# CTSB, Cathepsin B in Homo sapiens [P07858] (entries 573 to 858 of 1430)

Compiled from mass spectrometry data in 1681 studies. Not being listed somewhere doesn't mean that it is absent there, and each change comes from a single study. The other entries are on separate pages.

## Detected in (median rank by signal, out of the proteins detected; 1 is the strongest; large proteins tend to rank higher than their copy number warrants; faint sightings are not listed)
skeletal muscle fibers; no. 700 of 2200 (7 studies, 160 to 1600)
A549-ACE2 cells (Homo sapiens with Severe acute respiratory syndrome-related coronavirus); no. 1100 of 5700 (1 study)
EGI-1 cells; no. 1100 of 5800 (1 study)
HK-2 cells; no. 1000 of 4600 (2 studies, 720 to 1300)
ML-2 cells; no. 1200 of 5800 (1 study)
naive T cells; no. 1100 of 5400 (1 study)
UPMM3 cells; no. 860 of 3200 (1 study)
OCI-AML3 cells; no. 1000 of 4300 (3 studies, 690 to 1300)
peripheral blood mononuclear cells; no. 1100 of 5200 (3 studies, 390 to 1700)
left atrial appendage; no. 710 of 2200 (1 study)
CD34+ bone marrow cells; no. 970 of 4100 (1 study)
trigeminal ganglion; no. 730 of 2300 (1 study)
mature scar; no. 580 of 1400 (1 study)
surgical drain fluid; no. 630 of 1700 (1 study)
MV4-11 cells; no. 1200 of 6300 (6 studies, 850 to 3300)
MDA-MB-468 cells; no. 1100 of 5400 (4 studies, 400 to 1300)
lymphoma cell lines; no. 1500 of 9100 (1 study)
adrenal medulla; no. 760 of 2400 (1 study)
CHLA-266 cells; no. 810 of 2700 (1 study)
meningioma; no. 620 of 1600 (2 studies, 580 to 670)
meninges; no. 820 of 2800 (2 studies, 500 to 1100)
K562 cells; no. 1200 of 5900 (24 studies, middle half 870 to 1400)
HUVEC-CS cells; no. 1200 of 5900 (1 study)
PL-21 cells; no. 1200 of 5700 (1 study)
saliva (microbial community with Homo sapiens); no. 560 of 1200 (2 studies, 340 to 770)
Hep3B2.1-7 cells; no. 1300 of 6600 (1 study)
HCT-15 cells; no. 1200 of 5900 (2 studies, 270 to 2200)
T47D cells; no. 970 of 3800 (7 studies, 250 to 2300)
Huh7 cells (Homo sapiens with SARS coronavirus); no. 1300 of 6500 (1 study)
outer annulus fibrosus; no. 620 of 1500 (1 study)
premotor cortex; no. 960 of 3700 (1 study)
urothelial cells; no. 1400 of 7500 (1 study)
A1847 cells; no. 1100 of 4400 (1 study)
pancreas; no. 960 of 3600 (6 studies, 160 to 1100)
urothelial cells (Homo sapiens with BK polyomavirus); no. 1400 of 7500 (1 study)
MO3.13 cells; no. 820 of 2600 (2 studies, 440 to 1200)
SK-BR-3 cells; no. 1100 of 4500 (2 studies, 590 to 1600)
SW1710 cells; no. 810 of 2500 (1 study)
T24 cells; no. 1100 of 4400 (4 studies, 660 to 1900)
hippocampal graft (Homo sapiens with Mus musculus); no. 1400 of 7600 (1 study)
gastric tumor stroma; no. 640 of 1500 (1 study)
temporal lobe; no. 1000 of 3800 (1 study)
C-28/I2 cells; no. 1000 of 3800 (1 study)
CD4+ T cells; no. 1400 of 7700 (3 studies, 840 to 2700)
muscle-tendon tissue; no. 900 of 3000 (1 study)
EOL-1 cells; no. 1300 of 5900 (1 study)
HPDE cells; no. 830 of 2500 (1 study)
HAP1 cells; no. 1400 of 7000 (12 studies, middle half 1000 to 2100)
breast; no. 840 of 2600 (5 studies, 390 to 1100)
iPSC-derived cardiac cells; no. 1400 of 6800 (1 study)
intervertebral disc; no. 620 of 1400 (1 study)
MEG-01 cells; no. 1400 of 7300 (2 studies, 770 to 2100)
NCI-H292 cells; no. 750 of 2000 (1 study)
urothelial tumor cells; no. 1000 of 3700 (1 study)
A431 cells; no. 1500 of 7900 (3 studies, 930 to 2300)
A375 cells; no. 1300 of 5800 (15 studies, middle half 910 to 1500)
HSB-2 cells; no. 970 of 3300 (1 study)
MD55A3 cells; no. 1500 of 7700 (1 study)
lung alveoli; no. 700 of 1700 (1 study)
stem cell-derived cardiomyocyte aggregates; no. 1100 of 4000 (1 study)
OV231 cells; no. 1500 of 7200 (1 study)
breast tumor; no. 980 of 3200 (9 studies, middle half 440 to 1500)
SQ20B cells; no. 980 of 3200 (1 study)
Hs 766T cells; no. 850 of 2400 (2 studies, 810 to 880)
MDA-MB-231 cells; no. 1100 of 4100 (36 studies, middle half 660 to 1900)
T cells; no. 1100 of 3700 (5 studies, 320 to 2800)
prefrontal cortex; no. 710 of 1600 (3 studies, 370 to 3400)
follicular fluid; no. 550 of 980 (1 study)
SCC13 cells; no. 1200 of 4400 (1 study)
low-grade serous ovarian cancer cells; no. 1000 of 3400 (1 study)
A549-hACE2 cells; no. 1500 of 6700 (1 study)
epithelial cells; no. 960 of 2900 (1 study)
blood; no. 840 of 2200 (2 studies, 260 to 1400)
THP-1 macrophages (Homo sapiens with Vaccinia virus); no. 1500 of 7200 (1 study)
iPSC-derived neural stem cells (Homo sapiens with Dengue virus); no. 690 of 1500 (1 study)
SUIT-2 cells; no. 860 of 2300 (2 studies, 780 to 930)
KURAMOCHI cells; no. 1300 of 5100 (1 study)
CD4+ CAR-T cells; no. 1300 of 5100 (1 study)
embryoid bodies; no. 1200 of 4700 (1 study)
iPSC-derived neural stem cells; no. 700 of 1500 (1 study)
hCMEC/D3 cells; no. 1300 of 5500 (2 studies, 1300 to 1400)
olfactory bulb; no. 1000 of 3000 (2 studies, 940 to 1100)
iPSC-derived cortical neurons; no. 1300 of 5500 (2 studies, 650 to 2000)
H1688 cells; no. 850 of 2200 (1 study)
bladder cancer cell lines; no. 1300 of 4900 (1 study)
DAOY cells; no. 1400 of 5900 (2 studies, 1300 to 1500)
HFE cells; no. 750 of 1700 (1 study)
podocytes; no. 940 of 2700 (2 studies, 210 to 1700)
KM12 cells; no. 1400 of 5500 (2 studies, 1200 to 1500)
DLD-1 cells; no. 1200 of 4200 (8 studies, middle half 1100 to 1400)
amygdala; no. 760 of 1700 (1 study)
U1 cells (Homo sapiens with Human immunodeficiency virus 1); no. 1500 of 6400 (1 study)
placental villi (Homo sapiens with Zika virus); no. 1100 of 3200 (1 study)
dental pulp; no. 550 of 870 (1 study)
neural stem cells; no. 1700 of 8400 (2 studies, 1000 to 2400)
glioma stem cells; no. 1600 of 7000 (3 studies, 1400 to 1800)
92-1 cells; no. 1000 of 2900 (1 study)
iPSC-derived neural stem cells (Homo sapiens with Zika virus); no. 740 of 1500 (1 study)
IMR-90 cells; no. 1700 of 7500 (1 study)
HLE-B3 cells; no. 1300 of 4600 (1 study)
neutrophils; no. 1100 of 3200 (3 studies, 990 to 1800)
PC-3 cells; no. 1500 of 6400 (9 studies, middle half 1100 to 1600)
SW1990 cells; no. 1600 of 7000 (1 study)
Caki-2 cells; no. 1100 of 3300 (1 study)
PEO1 cells; no. 1500 of 6300 (1 study)
HFE145 cells; no. 950 of 2400 (1 study)
CA1 region of hippocampus; no. 1400 of 5300 (1 study)
Huh7 cells (Homo sapiens with Poliovirus); no. 820 of 1800 (1 study)
TT cells; no. 1800 of 8100 (1 study)
HCT116 cells; no. 1400 of 5300 (33 studies, middle half 1000 to 1900)
colon cancer cells; no. 1500 of 6100 (1 study)
HEK293A cells; no. 1300 of 4400 (1 study)
1BR3-hTERT cells; no. 1700 of 7400 (1 study)
HD-MB03 cells; no. 1300 of 4300 (2 studies, 1200 to 1400)
NCI-H929 cells; no. 1800 of 8500 (1 study)
786-O cells; no. 860 of 1900 (2 studies, 780 to 940)
MCF-7 cells; no. 1300 of 4600 (30 studies, middle half 1000 to 2300)
LN-229 cells; no. 1100 of 2900 (1 study)
A2780 cells; no. 1600 of 6100 (4 studies, 640 to 2000)
glomerulus; no. 860 of 1900 (3 studies, 280 to 2600)
A673 cells; no. 1500 of 5900 (2 studies, 700 to 2400)
perirhinal cortex; no. 1400 of 4900 (1 study)
cultured cancer cells; no. 1800 of 8300 (1 study)
Flp-In 293 cells; no. 1800 of 7700 (1 study)
iPSC-derived neural cells; no. 1800 of 8300 (1 study)
occipital cortex; no. 1200 of 3800 (1 study)
A549-hACE2 cells (Homo sapiens with Severe acute respiratory syndrome coronavirus 2); no. 1600 of 6700 (1 study)
parietal cortex; no. 1200 of 3700 (1 study)
BT-474 cells; no. 1600 of 6100 (3 studies, 1200 to 1900)
MelJuSo cells; no. 1400 of 5000 (2 studies, 1100 to 1700)
sperm; no. 1300 of 4000 (7 studies, 590 to 2000)
entorhinal cortex; no. 1400 of 4800 (1 study)
HEL92.1.7 cells; no. 1500 of 5800 (1 study)
SKM-1 cells; no. 1600 of 6000 (1 study)
MDA-MB-415 cells; no. 1300 of 4000 (1 study)
bone marrow reticulocytes; no. 850 of 1700 (1 study)
AMO-1 cells; no. 1500 of 5300 (1 study)
prostate tumor xenograft; no. 800 of 1500 (1 study)
A549 cells (Homo sapiens with Influenza B virus); no. 1500 of 5300 (1 study)
QBI-293 cells; no. 1700 of 7000 (1 study)
NB4 cells; no. 1500 of 4900 (2 studies, 460 to 2500)
lung airway cells; no. 800 of 1500 (1 study)
MKN cells; no. 980 of 2200 (1 study)
thymus; no. 1200 of 3100 (1 study)
MUTZ-3 cells; no. 1400 of 4200 (1 study)
urothelial tumoroids; no. 1300 of 3800 (1 study)
LN-18 cells; no. 1000 of 2300 (1 study)
RMG-1 cells; no. 1100 of 2500 (1 study)
A375R cells; no. 1600 of 5600 (1 study)
iPSC-derived skeletal muscle cells; no. 740 of 1200 (1 study)
293T cells; no. 1900 of 7600 (1 study)
skeletal muscle; no. 1100 of 2700 (11 studies, middle half 1100 to 1700)
WM-266-4 cells; no. 1100 of 2500 (1 study)
chronic lymphocytic leukemia cells; no. 1400 of 4000 (2 studies)
blood neutrophils; no. 1400 of 4000 (7 studies, 1200 to 1900)
HMy2.C1R cells; no. 1900 of 7700 (1 study)
BeWo b30 cells; no. 1400 of 4000 (1 study)
IGROV1 cells; no. 1600 of 5200 (1 study)
U937 cells; no. 1600 of 5400 (6 studies, 1300 to 2200)
ABC-1 cells; no. 1300 of 3300 (1 study)
Ewing sarcoma cells; no. 1900 of 7300 (1 study)
LM2 cells; no. 1900 of 7400 (1 study)
VM-Cub-1 cells; no. 1100 of 2400 (1 study)
ALL-SIL cells; no. 1300 of 3300 (1 study)
metastatic tumor; no. 1000 of 2100 (1 study)
HEK293 cells; no. 1700 of 6100 (43 studies, middle half 1300 to 2300)
differentiated neural progenitor cells; no. 1700 of 5900 (1 study)
placental villi; no. 1300 of 3200 (1 study)
telencephalic organoids; no. 1700 of 5900 (1 study)
293T cells (Homo sapiens with Severe acute respiratory syndrome coronavirus 2); no. 2000 of 7600 (1 study)
liver microtissues; no. 820 of 1300 (1 study)
CD8+ T cells; no. 950 of 1700 (2 studies, 640 to 1200)
PL45 cells; no. 1100 of 2500 (1 study)
SUIT-2.028 cells; no. 970 of 1700 (1 study)
iPSC-derived neuronal cells; no. 2000 of 7600 (1 study)
umbilical cord blood; no. 1100 of 2200 (1 study)
embryo; no. 810 of 1200 (1 study)
cortical organoids; no. 1600 of 4900 (4 studies, 390 to 2000)
BPH1 cells; no. 930 of 1600 (1 study)
ACH-3P cells; no. 1200 of 2600 (1 study)
Huh7 cells (Homo sapiens with Zika virus); no. 1000 of 1800 (1 study)
SF188 cells; no. 1200 of 2800 (1 study)
low-density neutrophils; no. 1300 of 3200 (1 study)
soleus muscle; no. 1600 of 4700 (2 studies, 1200 to 2000)
MCF7-TR cells; no. 850 of 1300 (1 study)
NUGC cells; no. 1100 of 2200 (1 study)
embryonic stem cells; no. 2000 of 7200 (5 studies, 1000 to 4700)
KBM-7 cells; no. 2100 of 7500 (1 study)
TEX cells; no. 2000 of 6800 (1 study)
induced pluripotent stem cells; no. 2200 of 7700 (15 studies, middle half 1600 to 3300)
NCI-H1568 cells; no. 2100 of 7200 (1 study)
cervical squamous cell carcinoma cells; no. 2000 of 6300 (1 study)
spleen; no. 1400 of 3200 (1 study)
OCI-AML2 cells; no. 1800 of 5200 (2 studies, 1700 to 1900)
OECM-1 cells; no. 2000 of 6700 (1 study)
colon organoids; no. 1400 of 3300 (3 studies, 130 to 2200)
A549-ACE2 cells (Homo sapiens with Severe acute respiratory syndrome coronavirus 2); no. 1900 of 5700 (3 studies, 1000 to 3300)
transplanted colon organoids; no. 1700 of 4700 (1 study)
SIG-M5 cells; no. 1900 of 5800 (1 study)
Ewing sarcoma xenograft tumors (Homo sapiens with Mus musculus); no. 1900 of 5600 (1 study)
Jurkat cells; no. 2000 of 6500 (14 studies, middle half 2000 to 2400)
diffuse intrinsic pontine glioma cells; no. 1300 of 2600 (1 study)
chorionic villi; no. 1000 of 1500 (1 study)
dermal microvascular endothelial cells; no. 2100 of 6700 (2 studies, 1200 to 3100)
dental plaque (microbial community with Homo sapiens); no. 1300 of 2500 (1 study)
A549-ACE2 cells; no. 2000 of 5700 (3 studies, 1400 to 3000)
1411H cells; no. 1200 of 2100 (1 study)
Ishikawa cells; no. 2000 of 5400 (2 studies, 680 to 3200)
Kasumi-1 cells; no. 2000 of 5200 (2 studies, 1500 to 2400)
naive B cells; no. 1600 of 3300 (2 studies, 1100 to 2000)
white matter; no. 1600 of 3600 (3 studies, 590 to 1800)
Huh1 cells; no. 2100 of 5900 (2 studies, 1800 to 2400)
HEK293T cells (Homo sapiens with Severe acute respiratory syndrome coronavirus 2); no. 2000 of 5200 (1 study)
SaOS-2 cells; no. 2300 of 7000 (1 study)
Huh7 xenograft tumor (Homo sapiens with Mus musculus); no. 1800 of 4400 (1 study)
patient-derived tumoroids; no. 2200 of 6600 (1 study)
hematopoietic stem cells; no. 1600 of 3500 (1 study)
GP2d cells; no. 2200 of 6200 (1 study)
SW1463 cells; no. 2600 of 8600 (1 study)
PEER cells; no. 1600 of 3400 (1 study)
iPSC-derived cardioids; no. 1900 of 4600 (1 study)
22Rv1 cells; no. 2000 of 5100 (6 studies, 680 to 3300)
SNU-C5 cells (Homo sapiens with Escherichia coli); no. 2700 of 9100 (1 study)
KG-1a cells; no. 2200 of 6000 (1 study)
exocrine pancreas parenchyma; no. 1400 of 2500 (1 study)
midbrain organoids; no. 2300 of 6300 (1 study)
A431/CCKBR cells; no. 1700 of 3500 (1 study)
OV81.2 cells; no. 2500 of 7200 (1 study)
PC-3 and PC-3M cells; no. 1500 of 2600 (1 study)
CHME3 cells; no. 1800 of 3800 (1 study)
SNU-C5 cells; no. 2700 of 8000 (1 study)
iPS cells; no. 1900 of 3800 (4 studies, 1300 to 2300)
SeAx cells; no. 1800 of 3500 (1 study)
HEK293T cells; no. 2300 of 5700 (34 studies, middle half 1700 to 2900)
RKO cells; no. 2300 of 5600 (8 studies, middle half 2200 to 2400)
T-REx-293 cells; no. 2600 of 7100 (2 studies, 2300 to 2800)
pluripotent stem cells; no. 2300 of 5600 (1 study)
THP-1 cells (Homo sapiens with Semliki Forest virus); no. 2200 of 4900 (1 study)
GSC456 glioblastoma stem cells; no. 2700 of 7000 (1 study)
NCI-H23 cells; no. 2400 of 5400 (2 studies, 1600 to 3200)
frontal lobe; no. 1800 of 3000 (1 study)
MOLT-4 cells; no. 2600 of 6100 (1 study)
temporal cortex; no. 2400 of 5300 (1 study)
PNT1A cells; no. 2400 of 5300 (1 study)
T-ALL cells; no. 2800 of 7500 (1 study)
SiHa cells (Homo sapiens with Human papillomavirus type 16); no. 2100 of 3900 (1 study)
KCNR cells; no. 3100 of 8700 (1 study)
sensorimotor cortex; no. 1900 of 3200 (1 study)
SU-DIPGXIII cells; no. 1700 of 2600 (1 study)
SCaBER cells; no. 2500 of 5400 (1 study)
cancer cell lines; no. 2800 of 6900 (2 studies, 1300 to 4300)
ovarian clear cell carcinoma cells; no. 2600 of 6100 (1 study)
Purkinje cells; no. 2000 of 3400 (1 study)
Flp-In T-REx 293 cells; no. 3100 of 8300 (1 study)
Merkel cell carcinoma xenograft tumor (Homo sapiens with Mus musculus); no. 3500 of 11000 (1 study)
LNCaP AI cells; no. 2800 of 6700 (1 study)
middle temporal gyrus; no. 2000 of 3200 (1 study)
NT2-D1 cells; no. 2400 of 4800 (1 study)
IMR-32 cells; no. 2000 of 3200 (1 study)
prostate tumor orthograft (Homo sapiens with Mus musculus); no. 1900 of 3000 (1 study)
PSN1 cells; no. 3300 of 8900 (1 study)
H9 embryonic stem cells; no. 2400 of 4600 (1 study)
conventional CD4+ T cells; no. 2000 of 3000 (1 study)
temporal artery; no. 2300 of 4200 (1 study)
KM12L4a cells; no. 2700 of 5600 (1 study)
HaCaT cells (Homo sapiens with Human alphaherpesvirus 1); no. 2800 of 5800 (1 study)
H1792 cells; no. 2000 of 2900 (1 study)
SW480 and SW620 cells; no. 2200 of 3700 (1 study)
LOUCY cells; no. 2300 of 3600 (1 study)
HPB-ALL cells; no. 2100 of 3200 (1 study)
KG-1 cells; no. 2900 of 6000 (1 study)
NALM-6 cells; no. 3400 of 8100 (1 study)
HL-60 cells; no. 2800 of 5500 (4 studies, 2300 to 3600)
testis; no. 2900 of 5700 (1 study)
BT-20 cells; no. 3000 of 6000 (2 studies, 2100 to 3800)
SCC61 cells; no. 2200 of 3300 (1 study)
PLB-985 cells; no. 3000 of 5900 (1 study)
occipital artery; no. 2500 of 4200 (1 study)
RS4;11 cells; no. 3100 of 5800 (1 study)
VCaP cells; no. 3200 of 6300 (2 studies, 2200 to 4300)
ME-1 cells; no. 3100 of 5800 (1 study)
CD8+ CAR-T cells; no. 3300 of 6400 (1 study)
LUHMES cells; no. 2900 of 4700 (2 studies, 2100 to 3700)
COR-L24 cells; no. 4200 of 8500 (1 study)
NCI-H660 cells; no. 4500 of 9500 (1 study)
JeKo-1 cells; no. 3600 of 5500 (1 study)